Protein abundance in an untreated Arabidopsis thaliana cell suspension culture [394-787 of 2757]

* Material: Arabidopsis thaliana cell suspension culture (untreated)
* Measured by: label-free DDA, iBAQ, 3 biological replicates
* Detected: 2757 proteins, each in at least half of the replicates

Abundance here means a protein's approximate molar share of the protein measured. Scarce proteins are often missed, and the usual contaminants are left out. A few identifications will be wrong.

394. At2g03510, SPFH/Band 7/PHB domain-containing membrane-associated protein family; 500 ppm
395. ATPC, ATP synthase subunit gamma, mitochondrial; 500 ppm
396. GAPCP1, Glyceraldehyde-3-phosphate dehydrogenase GAPCP1, chloroplastic; 500 ppm
397. LAP1, Leucine aminopeptidase 1; 500 ppm
398. PBB2/PBB1, Proteasome subunit beta type-7-B; 490 ppm
399. RPL37AC/RPL37AB, Large ribosomal subunit protein eL43y; 490 ppm
400. RH53, DEAD-box ATP-dependent RNA helicase 53, mitochondrial; 490 ppm
401. HSP90-7, Endoplasmin homolog; 490 ppm
402. SHM3, Serine hydroxymethyltransferase 3, chloroplastic; 490 ppm
403. CCT3, T-complex protein 1 subunit gamma; 480 ppm
404. DJ1A, Protein DJ-1 homolog A; 480 ppm
405. RPT3, 26S proteasome regulatory subunit 6B homolog; 480 ppm
406. RPN11, 26S proteasome non-ATPase regulatory subunit 14 homolog; 480 ppm
407. At3g11710, Lysine--tRNA ligase, cytoplasmic; 480 ppm
408. GSTF9, Glutathione S-transferase F9; 480 ppm
409. At3g13860, Chaperonin CPN60-like 2, mitochondrial; 480 ppm
410. MDAR5, Monodehydroascorbate reductase, chloroplastic/mitochondrial; 470 ppm
411. TMN9, Transmembrane 9 superfamily member 9; 470 ppm
412. TIL, Temperature-induced lipocalin-1; 470 ppm
413. PAF1, Proteasome subunit alpha type-1-A; 470 ppm
414. RPT2A/RPT2B, 26S proteasome regulatory subunit 4 homolog A; 460 ppm
415. DAPF, Diaminopimelate epimerase, chloroplastic; 460 ppm
416. MORF8, Multiple organellar RNA editing factor 8, chloroplastic/mitochondrial; 460 ppm
417. CYP18-2, Peptidyl-prolyl cis-trans isomerase CYP18-2; 460 ppm
418. CSE, Caffeoylshikimate esterase; 460 ppm
419. GRXS15, Monothiol glutaredoxin-S15, mitochondrial; 450 ppm
420. RPL34A, Large ribosomal subunit protein eL34z; 450 ppm
421. AAE3, Oxalate--CoA ligase; 450 ppm
422. At5g52840, Probable NADH dehydrogenase [ubiquinone] 1 alpha subcomplex subunit 5, mitochondrial; 450 ppm
423. AHB1, Anaerobic nitrite reductase AHB1; 450 ppm
424. At3g62120, Proline--tRNA ligase, cytoplasmic; 450 ppm
425. AT5G16660.2, unknown protein; 440 ppm
426. PAC1, Proteasome subunit alpha type-4-A; 440 ppm
427. PBG1, Proteasome subunit beta type-4; 440 ppm
428. At2g30620, Histone H1.2; 440 ppm
429. AT2G19680, Mitochondrial ATP synthase subunit G protein; 440 ppm
430. WPP2, WPP domain-containing protein 2; 440 ppm
431. OST48, Dolichyl-diphosphooligosaccharide--protein glycosyltransferase 48 kDa subunit; 430 ppm
432. AT5G20950, Glycosyl hydrolase family protein; 430 ppm
433. LSM3B, Sm-like protein LSM3B; 430 ppm
434. At2g21160, Translocon-associated protein subunit alpha; 430 ppm, found in 2 of 3
435. RPN5A/RPN5B, 26S proteasome non-ATPase regulatory subunit 12 homolog A; 430 ppm
436. PAG1, Proteasome subunit alpha type-3; 430 ppm
437. LTPG31, Non-specific lipid transfer protein GPI-anchored 31; 420 ppm, found in 2 of 3
438. SUS1, Sucrose synthase 1; 420 ppm
439. At5g11900, Translation initiation factor SUI1 family protein; 420 ppm
440. At3g24170, Glutathione reductase, cytosolic; 420 ppm
441. PHB1, Prohibitin-1, mitochondrial; 420 ppm
442. At2g21390, Coatomer subunit alpha-2; 420 ppm
443. GRF4, 14-3-3-like protein GF14 phi; 420 ppm
444. ADNT1, Mitochondrial adenine nucleotide transporter ADNT1; 410 ppm
445. PAA1, Proteasome subunit alpha type-6-A; 410 ppm
446. SDH5, Succinate dehydrogenase subunit 5, mitochondrial; 410 ppm
447. CAC2, Biotin carboxylase, chloroplastic; 410 ppm
448. GAMMACA2, Gamma carbonic anhydrase 2, mitochondrial; 410 ppm
449. PDF2.3, Defensin-like protein 1; 400 ppm, found in 2 of 3
450. ALAAT1, Alanine aminotransferase 1, mitochondrial; 400 ppm
451. BPA1, Binding partner of ACD11 1; 400 ppm
452. FKBP15-2, Peptidyl-prolyl cis-trans isomerase FKBP15-2; 400 ppm
453. APX3, L-ascorbate peroxidase 3; 400 ppm
454. At5g26710, Glutamate--tRNA ligase, cytoplasmic; 400 ppm
455. COX2, Cytochrome c oxidase subunit 2; 400 ppm, found in 2 of 3
456. At2g45300, 3-phosphoshikimate 1-carboxyvinyltransferase, chloroplastic; 400 ppm
457. SMD3A/SMD3B/At1g20600, Small nuclear ribonucleoprotein SmD3a; 390 ppm, found in 2 of 3
458. BAG7, BAG family molecular chaperone regulator 7; 390 ppm
459. TIM10, Mitochondrial import inner membrane translocase subunit TIM10; 390 ppm, found in 2 of 3
460. AT5G35680, Nucleic acid-binding, OB-fold-like protein; 390 ppm
461. PRXIIF, Peroxiredoxin-2F, mitochondrial; 390 ppm
462. APXS, L-ascorbate peroxidase S, chloroplastic/mitochondrial; 390 ppm
463. CLPC1, Chaperone protein ClpC1, chloroplastic; 390 ppm
464. HP30-2, Chloroplastic import inner membrane translocase subunit HP30-2; 390 ppm
465. RTNLB2, Reticulon-like protein B2; 390 ppm
466. PURA, Adenylosuccinate synthetase, chloroplastic; 390 ppm
467. RGGB, RGG repeats nuclear RNA binding protein B; 390 ppm
468. HSP70-4, Heat shock 70 kDa protein 4; 390 ppm
469. PFD1, Prefoldin subunit 1; 390 ppm
470. At5g27470, Serine--tRNA ligase, cytoplasmic; 390 ppm
471. TKL-2, Transketolase-2, chloroplastic; 390 ppm
472. GLN1-3, Glutamine synthetase cytosolic isozyme 1-3; 390 ppm
473. HOP1, Hsp70-Hsp90 organizing protein 1; 380 ppm
474. FBA2, Fructose-bisphosphate aldolase 2, chloroplastic; 380 ppm
475. PDIL1-2, Protein disulfide isomerase-like 1-2; 380 ppm
476. MAP1A, Methionine aminopeptidase 1A; 380 ppm
477. LSM5, Sm-like protein LSM5; 380 ppm
478. IIL1, 3-isopropylmalate dehydratase large subunit, chloroplastic; 380 ppm
479. atpB, ATP synthase subunit beta, chloroplastic; 380 ppm
480. TIC110, Protein TIC110, chloroplastic; 380 ppm
481. At4g15790, unknown protein; 380 ppm
482. AT2G21250, NAD(P)-linked oxidoreductase superfamily protein; 380 ppm
483. NTF2A, Nuclear transport factor 2A; 380 ppm
484. STR1, Thiosulfate/3-mercaptopyruvate sulfurtransferase 1, mitochondrial; 370 ppm
485. PME18, Pectinesterase/pectinesterase inhibitor 18; 370 ppm
486. AL4, PHD finger protein ALFIN-LIKE 4; 370 ppm
487. AT1G42480, unknown protein; 370 ppm
488. OEP163, Outer envelope pore protein 16-3, chloroplastic/mitochondrial; 370 ppm
489. SDH1-1, Succinate dehydrogenase [ubiquinone] flavoprotein subunit 1, mitochondrial; 370 ppm
490. RPN1A, 26S proteasome non-ATPase regulatory subunit 2 homolog A; 370 ppm
491. At2g20940, Protein of unknown function (DUF1279); 370 ppm
492. AT2G21620, Adenine nucleotide alpha hydrolases-like superfamily protein; 370 ppm
493. CYC1-1, Cytochrome c1 1, heme protein, mitochondrial; 370 ppm
494. APS1, ATP sulfurylase 1, chloroplastic; 370 ppm
495. CURT1A, Protein CURVATURE THYLAKOID 1A, chloroplastic; 370 ppm
496. RIDA, Reactive Intermediate Deaminase A, chloroplastic; 370 ppm
497. RTNLB1, Reticulon-like protein B1; 360 ppm
498. At5g27990, Pre-rRNA-processing protein TSR2, conserved region; 360 ppm
499. AT5G20060, alpha/beta-Hydrolases superfamily protein; 360 ppm
500. CSY3, Citrate synthase 3, peroxisomal; 360 ppm
501. At3g03920, Putative H/ACA ribonucleoprotein complex subunit 1-like protein 1; 360 ppm
502. At5g63680, Pyruvate kinase family protein; 360 ppm
503. PNSL5, Photosynthetic NDH subunit of lumenal location 5, chloroplastic; 360 ppm
504. AT5G08060.1, unknown protein; 360 ppm
505. AT2G35040, AICARFT/IMPCHase bienzyme family protein; 350 ppm
506. PAB4, Polyadenylate-binding protein 4; 350 ppm
507. RPN10, 26S proteasome non-ATPase regulatory subunit 4 homolog; 350 ppm
508. At5g08180, H/ACA ribonucleoprotein complex subunit 2-like protein; 350 ppm
509. RPL10AB, Large ribosomal subunit protein uL1y; 350 ppm, found in 2 of 3
510. PKP1, Plastidial pyruvate kinase 1, chloroplastic; 350 ppm
511. RPT5A, 26S proteasome regulatory subunit 6A homolog A; 350 ppm
512. NIR1, Ferredoxin--nitrite reductase, chloroplastic; 350 ppm
513. At3g12800, Peroxisomal 2,4-dienoyl-CoA reductase [(3E)-enoyl-CoA-producing]; 350 ppm
514. GPX6, Probable phospholipid hydroperoxide glutathione peroxidase 6, mitochondrial; 350 ppm
515. EXLA1, Expansin-like A1; 350 ppm
516. TIF3K1, Eukaryotic translation initiation factor 3 subunit K; 350 ppm
517. RPN12A, 26S proteasome non-ATPase regulatory subunit 8 homolog A; 350 ppm
518. PAT, Bifunctional aspartate aminotransferase and glutamate/aspartate-prephenate aminotransferase; 350 ppm
519. CBR2, NADH-cytochrome b5 reductase-like protein; 340 ppm
520. UGD3, UDP-glucose 6-dehydrogenase 3; 340 ppm
521. At2g20490, H/ACA ribonucleoprotein complex subunit 3-like protein; 340 ppm
522. HSP17.6, 17.6 kDa class II heat shock protein; 340 ppm
523. AT3G53750.1, actin 3; 340 ppm
524. NOP5-2, Probable nucleolar protein 5-2; 340 ppm
525. HSP90-6, Heat shock protein 90-6, mitochondrial; 340 ppm
526. rbcL, Ribulose bisphosphate carboxylase large chain; 340 ppm
527. AK1, Aspartokinase 1, chloroplastic; 340 ppm
528. At5g13560, unknown protein; 340 ppm
529. GDI2, Guanosine nucleotide diphosphate dissociation inhibitor 2; 330 ppm
530. LAP2, Leucine aminopeptidase 2, chloroplastic; 330 ppm
531. PUX5, Plant UBX domain-containing protein 5; 330 ppm
532. ISPD, 2-C-methyl-D-erythritol 4-phosphate cytidylyltransferase, chloroplastic; 330 ppm
533. At3g17020, Adenine nucleotide alpha hydrolases-like superfamily protein; 330 ppm
534. SGT1B, Protein SGT1 homolog B; 330 ppm
535. GSA2, Glutamate-1-semialdehyde 2,1-aminomutase 2, chloroplastic; 330 ppm
536. DHAR2, Glutathione S-transferase DHAR2; 330 ppm
537. NOP5-1, Probable nucleolar protein 5-1; 330 ppm
538. At1g70730, Probable phosphoglucomutase, cytoplasmic 2; 330 ppm
539. CPN10-1, 10 kDa chaperonin 1, chloroplastic; 330 ppm
540. IMDH2, 3-isopropylmalate dehydrogenase 2, chloroplastic; 330 ppm
541. AHA2, ATPase 2, plasma membrane-type; 330 ppm
542. At4g15930, Dynein light chain type 1 family protein; 330 ppm, found in 2 of 3
543. RANBP1C, Ran-binding protein 1 homolog c; 330 ppm
544. At1g52670, Single hybrid motif superfamily protein; 330 ppm
545. At1g04170, eukaryotic translation initiation factor 2 gamma subunit; 320 ppm
546. TIM44-2, Mitochondrial import inner membrane translocase subunit TIM44-2; 320 ppm
547. PRF1, Profilin-1; 320 ppm
548. At2g31390, Probable fructokinase-1; 320 ppm
549. AHASS2, Acetolactate synthase small subunit 2, chloroplastic; 310 ppm
550. TOM40-1, Mitochondrial import receptor subunit TOM40-1; 310 ppm
551. GSDA, Guanosine deaminase; 310 ppm
552. ADK2, Adenylate kinase 3; 310 ppm
553. At1g14810, semialdehyde dehydrogenase family protein; 310 ppm
554. AT1G20220.1, Alba DNA/RNA-binding protein; 310 ppm
555. CYOP, Probable cytosolic oligopeptidase A; 310 ppm
556. GAMMACAL2, Gamma carbonic anhydrase-like 2, mitochondrial; 310 ppm
557. CSP1, Cold shock protein 1; 310 ppm
558. UMK3, UMP-CMP kinase 3; 310 ppm
559. AT2G34250, SecY protein transport family protein; 310 ppm
560. AT3G08030, Protein of unknown function, DUF642; 300 ppm
561. THI1, Thiamine thiazole synthase, chloroplastic; 300 ppm
562. OEP37, Outer envelope pore protein 37, chloroplastic; 300 ppm
563. At4g10320, Isoleucine--tRNA ligase, cytoplasmic; 300 ppm
564. NLP3, Omega-amidase, chloroplastic; 300 ppm
565. MTHFR2, Methylenetetrahydrofolate reductase (NADH) 2; 300 ppm
566. At4g34450, Coatomer subunit gamma; 300 ppm
567. TIM9, Mitochondrial import inner membrane translocase subunit TIM9; 300 ppm
568. MBD10, Methyl-CpG-binding domain-containing protein 10; 300 ppm
569. PAB8, Polyadenylate-binding protein 8; 300 ppm
570. PKP2, Plastidial pyruvate kinase 2; 290 ppm
571. At1g31760, SWIB/MDM2 domain superfamily protein; 290 ppm
572. GLB1, Nitrogen regulatory protein P-II homolog; 290 ppm
573. UEV1C, Ubiquitin-conjugating enzyme E2 variant 1C; 290 ppm
574. CYN, Cyanate hydratase; 290 ppm
575. CSP2, Cold shock protein 2; 290 ppm
576. RPN3A, 26S proteasome non-ATPase regulatory subunit 3 homolog A; 290 ppm
577. PDX12, Pyridoxal 5'-phosphate synthase-like subunit PDX1.2; 290 ppm
578. GSTZ1, Glutathione S-transferase Z1; 290 ppm
579. At4g28440, Uncharacterized protein At4g28440; 290 ppm
580. At3g22850, Aluminium induced protein with YGL and LRDR motifs; 290 ppm
581. FAX1, Protein FATTY ACID EXPORT 1, chloroplastic; 280 ppm
582. FKBP53, Peptidyl-prolyl cis-trans isomerase FKBP53; 280 ppm
583. G6PD2, Glucose-6-phosphate 1-dehydrogenase 2, chloroplastic; 280 ppm
584. HDT1, Histone deacetylase HDT1; 280 ppm
585. EMB1467, NADH dehydrogenase [ubiquinone] iron-sulfur protein 1, mitochondrial; 280 ppm
586. THFS, Formate--tetrahydrofolate ligase; 280 ppm
587. At2g25970, KH domain-containing protein; 280 ppm
588. APA1, Aspartic proteinase A1; 280 ppm
589. TIF3F1, Eukaryotic translation initiation factor 3 subunit F; 280 ppm
590. At5g42570, B-cell receptor-associated 31-like; 280 ppm
591. At3g13160, Small ribosomal subunit protein mS79 (rPPR3b); 280 ppm
592. RPL35B, Large ribosomal subunit protein uL29y; 280 ppm
593. PCK1, Phosphoenolpyruvate carboxykinase (ATP) 1; 280 ppm
594. PBC2/PBC1, Proteasome subunit beta type-3-B; 280 ppm
595. At2g35010, Thioredoxin O1, mitochondrial; 280 ppm
596. FUM1/FUM2, Fumarate hydratase 1, mitochondrial; 280 ppm
597. RPL10A, Large ribosomal subunit protein uL16z; 270 ppm
598. GRF5, 14-3-3-like protein GF14 upsilon; 270 ppm
599. AT5G44500, Small nuclear ribonucleoprotein family protein; 270 ppm
600. At5g47890, NADH dehydrogenase [ubiquinone] 1 alpha subcomplex subunit 2; 270 ppm
601. GSH2, Glutathione synthetase, chloroplastic; 270 ppm
602. PUR7, Phosphoribosylaminoimidazole-succinocarboxamide synthase, chloroplastic; 270 ppm
603. HSP70-2/HSP70-18, Heat shock 70 kDa protein 2; 270 ppm
604. At2g39795, Uncharacterized protein At2g39795, mitochondrial; 270 ppm
605. PFP-BETA1, Pyrophosphate--fructose 6-phosphate 1-phosphotransferase subunit beta 1; 270 ppm
606. DHAD, Dihydroxy-acid dehydratase, chloroplastic; 270 ppm
607. GH3.15, Indole-3-acetic acid-amido synthetase GH3.15; 270 ppm
608. RPN7, 26S proteasome non-ATPase regulatory subunit 6 homolog; 270 ppm
609. At5g05010, Coatomer subunit delta; 270 ppm
610. GSTF6/GSTF7, Glutathione S-transferase F6; 270 ppm
611. At1g43190, Polypyrimidine tract-binding protein homolog 3; 270 ppm
612. HPAT1, Hydroxyproline O-arabinosyltransferase 1; 270 ppm
613. FIB2, rRNA 2'-O-methyltransferase fibrillarin 2; 270 ppm
614. AT5G14030.4, translocon-associated protein beta (TRAPB) family protein; 270 ppm
615. EXO, Protein EXORDIUM; 270 ppm, found in 2 of 3
616. At1g52360, Coatomer subunit beta'-2; 260 ppm
617. At4g17085, Putative membrane lipoprotein; 260 ppm
618. At4g26910, Dihydrolipoyllysine-residue succinyltransferase component of 2-oxoglutarate dehydrogenase complex 2, mitochondrial; 260 ppm
619. At2g46540, unknown protein; 260 ppm
620. EMB1027, Arginine--tRNA ligase, chloroplastic/mitochondrial; 260 ppm
621. At5g12410, THUMP domain-containing protein; 260 ppm
622. At2g21870, Probable ATP synthase 24 kDa subunit, mitochondrial; 260 ppm
623. SRP9, Signal recognition particle 9 kDa protein; 260 ppm
624. IPP1, Isopentenyl-diphosphate Delta-isomerase I, chloroplastic; 260 ppm
625. ALDH2B4, Aldehyde dehydrogenase family 2 member B4, mitochondrial; 260 ppm
626. At1g71950, Proteinase inhibitor, propeptide; 260 ppm
627. PPC2, Phosphoenolpyruvate carboxylase 2; 260 ppm
628. At3g55410, 2-oxoglutarate dehydrogenase, E1 component; 260 ppm
629. PRXIIE, Peroxiredoxin-2E, chloroplastic; 260 ppm
630. At1g04850, ubiquitin-associated (UBA)/TS-N domain-containing protein; 260 ppm
631. EIF6-2, Eukaryotic translation initiation factor 6-2; 260 ppm
632. At1g76010, Alba DNA/RNA-binding protein; 250 ppm
633. PFP-ALPHA2, Pyrophosphate--fructose 6-phosphate 1-phosphotransferase subunit alpha 2; 250 ppm
634. RPS11C, Small ribosomal subunit protein uS17x; 250 ppm
635. UGD2, UDP-glucose 6-dehydrogenase 2; 250 ppm
636. SDF2, Stromal cell-derived factor 2-like protein; 250 ppm
637. EULS3, Ricin B-like lectin EULS3; 250 ppm
638. NRS/ER, Bifunctional dTDP-4-dehydrorhamnose 3,5-epimerase/dTDP-4-dehydrorhamnose reductase; 250 ppm
639. NAP1;1, Nucleosome assembly protein 1;1; 250 ppm
640. PAD1, Proteasome subunit alpha type-7-A; 250 ppm
641. RACK1C, Small ribosomal subunit protein RACK1x; 250 ppm
642. IBI1, Aspartate--tRNA ligase 2, cytoplasmic; 250 ppm
643. RPS15D, Small ribosomal subunit protein uS19x; 250 ppm, found in 2 of 3
644. RABB1B, Ras-related protein RABB1b; 250 ppm
645. HSP70-17, Heat shock 70 kDa protein 17; 250 ppm
646. TMN3, Transmembrane 9 superfamily member 3; 250 ppm, found in 2 of 3
647. RPN2, Dolichyl-diphosphooligosaccharide--protein glycosyltransferase subunit 2; 250 ppm
648. GDH1, Glutamate dehydrogenase 1; 250 ppm
649. SFGH, S-formylglutathione hydrolase; 250 ppm
650. VHA-C, V-type proton ATPase subunit C; 250 ppm
651. CLPP2, ATP-dependent Clp protease proteolytic subunit 2, mitochondrial; 250 ppm
652. AT4G21580, oxidoreductase, zinc-binding dehydrogenase family protein; 250 ppm
653. UGP1, UTP--glucose-1-phosphate uridylyltransferase 1; 240 ppm
654. SEC31B, Protein transport protein SEC31 homolog B; 240 ppm
655. GLX2-2, Hydroxyacylglutathione hydrolase cytoplasmic; 240 ppm
656. TUBB7, Tubulin beta-7 chain; 240 ppm
657. SYP121, Syntaxin-121; 240 ppm
658. RAD23D, Ubiquitin receptor RAD23d; 240 ppm
659. TIM23-2, Mitochondrial import inner membrane translocase subunit TIM23-2; 240 ppm
660. DAPB1, 4-hydroxy-tetrahydrodipicolinate reductase 1, chloroplastic; 240 ppm
661. CPK3, Calcium-dependent protein kinase 3; 240 ppm
662. At2g46140, Desiccation-related protein At2g46140; 240 ppm
663. At2g36580, Pyruvate kinase family protein; 240 ppm
664. XK2, Xylulose kinase 2; 230 ppm
665. WIN1, Acetylornithine aminotransferase, chloroplastic/mitochondrial; 230 ppm
666. RPL36B, Large ribosomal subunit protein eL36y; 230 ppm, found in 2 of 3
667. SRP19, Signal recognition particle 19 kDa protein; 230 ppm
668. SCPL49, Serine carboxypeptidase-like 49; 230 ppm
669. At5g43830, Aluminium induced protein with YGL and LRDR motifs; 230 ppm
670. ADF3, Actin-depolymerizing factor 3; 230 ppm
671. TS1, Threonine synthase 1, chloroplastic; 230 ppm
672. AVPL1, Pyrophosphate-energized membrane proton pump 2; 230 ppm
673. ACP5, Acyl carrier protein 5, chloroplastic; 230 ppm, found in 2 of 3
674. TIF3A1, Eukaryotic translation initiation factor 3 subunit A; 230 ppm
675. AT4G00860.1, Protein of unknown function (DUF1138); 230 ppm, found in 2 of 3
676. At5g36230, ARM repeat superfamily protein; 230 ppm
677. ALDH10A9, Aminoaldehyde dehydrogenase ALDH10A9, peroxisomal; 230 ppm
678. OEP24B, Outer envelope pore protein 24B, chloroplastic; 220 ppm, found in 2 of 3
679. GLYR1, Glyoxylate/succinic semialdehyde reductase 1; 220 ppm
680. At4g10480, Nascent polypeptide-associated complex subunit alpha-like protein 4; 220 ppm
681. HIR2, Hypersensitive-induced response protein 2; 220 ppm
682. PGLP2, Phosphoglycolate phosphatase 2; 220 ppm
683. RPT1A, 26S proteasome regulatory subunit 7 homolog A; 220 ppm
684. TFCA, Tubulin-folding cofactor A; 220 ppm
685. At4g31480, Coatomer subunit beta-1; 220 ppm
686. At5g58330, Malate dehydrogenase [NADP], chloroplastic; 220 ppm
687. At5g39410, Probable mitochondrial saccharopine dehydrogenase-like oxidoreductase At5g39410; 220 ppm
688. At3g18580, Nucleic acid-binding, OB-fold-like protein; 220 ppm
689. CPN60B3, Chaperonin 60 subunit beta 3, chloroplastic; 220 ppm
690. NAP1;2, Nucleosome assembly protein 1;2; 220 ppm
691. LTA3, Dihydrolipoyllysine-residue acetyltransferase component 1 of pyruvate dehydrogenase complex, mitochondrial; 220 ppm
692. E1 ALPHA, Pyruvate dehydrogenase E1 component subunit alpha-1, mitochondrial; 220 ppm
693. At2g18110, Elongation factor 1-delta 2; 220 ppm
694. ABCE2, ABC transporter E family member 2; 220 ppm
695. MEFG2, Elongation factor G-2, mitochondrial; 220 ppm
696. RPS10B, Small ribosomal subunit protein eS10y; 220 ppm
697. PLDALPHA1, Phospholipase D alpha 1; 220 ppm
698. KAS1, 3-oxoacyl-[acyl-carrier-protein] synthase I, chloroplastic; 220 ppm
699. FAHD1/FAHD2, Oxaloacetate tautomerase FAHD1, mitochondrial; 210 ppm
700. FAH, Fumarylacetoacetase; 210 ppm
701. At5g38830, Cysteine--tRNA ligase 2, cytoplasmic; 210 ppm
702. At5g17190, FUNCTIONS IN: molecular_function unknown; 210 ppm
703. NFYB1, Nuclear transcription factor Y subunit B-1; 210 ppm
704. AAP19-1, AP-1 complex subunit sigma-1; 210 ppm
705. FOLD2, Bifunctional protein FolD 2; 210 ppm
706. AT1G11360, Adenine nucleotide alpha hydrolases-like superfamily protein; 210 ppm
707. AT5G37780.1, calmodulin 1; 210 ppm
708. DHDPS2, 4-hydroxy-tetrahydrodipicolinate synthase 2, chloroplastic; 210 ppm
709. CKS2/CKS1, Cyclin-dependent kinases regulatory subunit 2; 210 ppm, found in 2 of 3
710. TIF3H1, Eukaryotic translation initiation factor 3 subunit H; 210 ppm
711. IPMS1, 2-isopropylmalate synthase 1, chloroplastic; 210 ppm
712. At2g45060, Alanine-tRNA ligase; 210 ppm
713. PHB2, Prohibitin-2, mitochondrial; 210 ppm, found in 2 of 3
714. BIP1, Heat shock 70 kDa protein BIP1; 210 ppm
715. RPL12C/RPL12A, Large ribosomal subunit protein bL12cx; 210 ppm
716. HAG3, Elongator complex protein 3; 210 ppm, found in 2 of 3
717. ECA4/ECA1, Calcium-transporting ATPase 4, endoplasmic reticulum-type; 210 ppm
718. Mge2, GrpE protein homolog 2, mitochondrial; 210 ppm
719. MORF1, Multiple organellar RNA editing factor 1, mitochondrial; 210 ppm
720. RABA5C, Ras-related protein RABA5c; 210 ppm
721. At2g03430, Ankyrin repeat family protein; 210 ppm
722. At5g10920, Argininosuccinate lyase, chloroplastic; 210 ppm
723. DHQS, 3-dehydroquinate synthase, chloroplastic; 210 ppm
724. At3g27400, Putative pectate lyase 11; 210 ppm
725. At2g40660, Nucleic acid-binding, OB-fold-like protein; 210 ppm
726. AT5G25754, RNA polymerase I-associated factor PAF67; 210 ppm
727. ARD3/ARD2, Acireductone dioxygenase 3; 210 ppm
728. ECT2, YTH domain-containing protein ECT2; 210 ppm
729. PVA12, Vesicle-associated protein 1-2; 210 ppm
730. DIT1, Dicarboxylate transporter 1, chloroplastic; 210 ppm
731. At3g62810, complex 1 family protein / LVR family protein; 210 ppm
732. At4g27585, SPFH/Band 7/PHB domain-containing membrane-associated protein family; 200 ppm
733. AT3G11400, eukaryotic translation initiation factor 3G1; 200 ppm
734. PYRB, Aspartate carbamoyltransferase, chloroplastic; 200 ppm
735. AT3G59820.1, LETM1-like protein; 200 ppm
736. At5g37475, Translation initiation factor eIF3 subunit; 200 ppm
737. FBA1, Fructose-bisphosphate aldolase 1, chloroplastic; 200 ppm
738. AT1G10590, Nucleic acid-binding, OB-fold-like protein; 200 ppm
739. AT3G02200, Proteasome component (PCI) domain protein; 200 ppm
740. At5g67630, P-loop containing nucleoside triphosphate hydrolases superfamily protein; 200 ppm
741. SDH7A, Succinate dehydrogenase subunit 7A, mitochondrial; 200 ppm
742. GLDH, L-galactono-1,4-lactone dehydrogenase, mitochondrial; 200 ppm
743. ACP1, Acyl carrier protein 1, chloroplastic; 200 ppm
744. AT3G56130, biotin/lipoyl attachment domain-containing protein; 200 ppm
745. PPA6, Soluble inorganic pyrophosphatase 6, chloroplastic; 200 ppm
746. PHOS32, Universal stress protein PHOS32; 200 ppm
747. CYSC1, Bifunctional L-3-cyanoalanine synthase/cysteine synthase C1, mitochondrial; 200 ppm
748. RFNR2, Ferredoxin--NADP reductase, root isozyme 2, chloroplastic; 200 ppm
749. AT1G69510, cAMP-regulated phosphoprotein 19-related protein; 200 ppm
750. ASP1, Aspartate aminotransferase, mitochondrial; 200 ppm
751. AT2G15860, unknown protein; 200 ppm
752. RPS3C, Small ribosomal subunit protein uS3x; 200 ppm, found in 2 of 3
753. RABA2C/RABA2B/RABA2D, Ras-related protein RABA2c; 200 ppm
754. PDIL1-4, Protein disulfide isomerase-like 1-4; 200 ppm
755. AT1G03230.1, Eukaryotic aspartyl protease family protein; 190 ppm
756. At5g61220, LYR family of Fe/S cluster biogenesis protein; 190 ppm
757. At5g18400, Anamorsin homolog; 190 ppm
758. At5g38890, Nucleic acid-binding, OB-fold-like protein; 190 ppm
759. HSP90-3/HSP90-4, Heat shock protein 90-3; 190 ppm, found in 2 of 3
760. LA1, La protein 1; 190 ppm
761. PAP1, Probable plastid-lipid-associated protein 1, chloroplastic; 190 ppm
762. AT5G41970.1, Metal-dependent protein hydrolase; 190 ppm
763. DHS1, Phospho-2-dehydro-3-deoxyheptonate aldolase 1, chloroplastic; 190 ppm
764. At1g05350, Ubiquitin-like modifier-activating enzyme 5; 190 ppm
765. OASC, Cysteine synthase, mitochondrial; 190 ppm
766. PDX13, Pyridoxal 5'-phosphate synthase subunit PDX1.3; 190 ppm
767. At3g13930, Dihydrolipoyllysine-residue acetyltransferase component 2 of pyruvate dehydrogenase complex, mitochondrial; 190 ppm
768. PDF1A, Peptide deformylase 1A, chloroplastic/mitochondrial; 190 ppm
769. AT3G08943, ARM repeat superfamily protein; 190 ppm
770. PGIP1, Polygalacturonase inhibitor 1; 190 ppm
771. FER3, Ferritin-3, chloroplastic; 190 ppm
772. AATP2/AATP1, ADP,ATP carrier protein 2, chloroplastic; 190 ppm
773. MIRO1, Mitochondrial Rho GTPase 1; 190 ppm
774. CGS1, Cystathionine gamma-synthase 1, chloroplastic; 190 ppm
775. RANGAP1, RAN GTPase-activating protein 1; 190 ppm
776. WHY3, Single-stranded DNA-binding protein WHY3, chloroplastic; 180 ppm
777. CDKA-1, Cyclin-dependent kinase A-1; 180 ppm
778. PDC1, Pyruvate decarboxylase 1; 180 ppm
779. U2A', U2 small nuclear ribonucleoprotein A'; 180 ppm
780. GFA2, Chaperone protein dnaJ GFA2, mitochondrial; 180 ppm
781. PMRT15, Protein arginine N-methyltransferase 1.5; 180 ppm
782. At1g56190, Phosphoglycerate kinase 2, chloroplastic; 180 ppm
783. NRPB5A, DNA-directed RNA polymerases II and IV subunit 5A; 180 ppm
784. RPS7B, Small ribosomal subunit protein eS7y; 180 ppm
785. SAR1A, Small COPII coat GTPase SAR1A; 180 ppm
786. AT5G53820.1, Late embryogenesis abundant protein (LEA) family protein; 180 ppm, found in 2 of 3
787. RPT4A, 26S proteasome regulatory subunit 10B homolog A; 180 ppm